# Bacillus subtilis oppA – Oligopeptide-binding protein OppA [P24141]

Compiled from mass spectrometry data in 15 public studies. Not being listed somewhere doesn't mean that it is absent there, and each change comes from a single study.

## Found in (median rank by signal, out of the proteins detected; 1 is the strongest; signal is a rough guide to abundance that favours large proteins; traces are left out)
pellicle biofilm  #67 of 2500 (1 study)
cultured cells  #210 of 1600 (9 studies, middle half 140 to 370)
spores and germinating cells  #270 of 1500 (1 study)
endospores  #84 of 140 (1 study)
spores  #320 of 1500 (2 studies, 66 to 580)

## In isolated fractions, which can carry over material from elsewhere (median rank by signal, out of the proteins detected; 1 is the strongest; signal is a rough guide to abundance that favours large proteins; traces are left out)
cultured cells, culture medium  #32 of 120 (1 study)
cultured cells, cytosol  #96 of 800 (1 study)
cultured cells, soluble fraction  #450 of 1700 (1 study)

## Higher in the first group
3% ethanol (60 min) vs untreated — Bacillus subtilis PY79 wild-type cells — 7.3-fold (n=3)
3% ethanol (60 min) vs untreated, in stressosome deletion strain — Bacillus subtilis PY79 cells with clean deletion of rsbRA-rsbS and all other stressosome components — 3.3-fold (n=3)
3% ethanol (60 min) vs untreated, in rsbRA/rsbS stop-codon strain — Bacillus subtilis PY79 cells with stop codons in rsbRA and rsbS and deletion of other stressosome components — 2.5-fold (n=3)
transition phase vs late exponential phase, wild type — Bacillus subtilis 168 cells grown in LB — 4.2-fold (n=4)
transition phase vs late exponential phase, ymcA deletion — Bacillus subtilis 168 cells grown in LB — 4-fold (n=4)
transition phase vs late exponential phase, (p)ppGpp0 mutant — Bacillus subtilis 168 cells grown in LB — 1.8-fold (n=4)
20 h vs 8 h of biofilm growth — pellicle biofilm of Bacillus subtilis NCIB 3610 — 2.2-fold (n=3)
32 h vs 8 h of biofilm growth — pellicle biofilm of Bacillus subtilis NCIB 3610 — 2.6-fold (n=3)

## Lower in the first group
30 min at 54 °C vs before heat shock, ymcA deletion — Bacillus subtilis cultures grown in LB medium at 37 °C — 2-fold (n=3)
60 min at 54 °C vs before heat shock, ymcA deletion — Bacillus subtilis cultures grown in LB medium at 37 °C — 3-fold (n=3)
ymcA deletion vs wild type, late exponential phase — Bacillus subtilis 168 cells grown in LB — 3.7-fold (n=4)
ymcA deletion vs (p)ppGpp0 parent, late exponential phase — Bacillus subtilis 168 cells grown in LB — 1.7-fold (n=4)